# ath1, Ataxin-2 homolog, Schizosaccharomyces pombe

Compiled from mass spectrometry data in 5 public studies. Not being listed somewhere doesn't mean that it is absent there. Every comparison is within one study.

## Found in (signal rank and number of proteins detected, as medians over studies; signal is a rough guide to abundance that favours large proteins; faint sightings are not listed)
cultured cells — #1400 of 2400 (3 studies, 610 to 1400)

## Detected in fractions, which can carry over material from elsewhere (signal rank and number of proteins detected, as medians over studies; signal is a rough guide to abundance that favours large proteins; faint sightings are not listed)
cultured cells, culture medium — #420 of 2800 (1 study)

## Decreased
phosphate-free medium for 24 h vs before starvation, in Schizosaccharomyces pombe whole-cell lysates: 1.6x
phosphate starvation for 12 h vs phosphate-replete medium, in culture medium of Schizosaccharomyces pombe cells grown in defined synthetic medium for 12 h: 1.8x (n=3)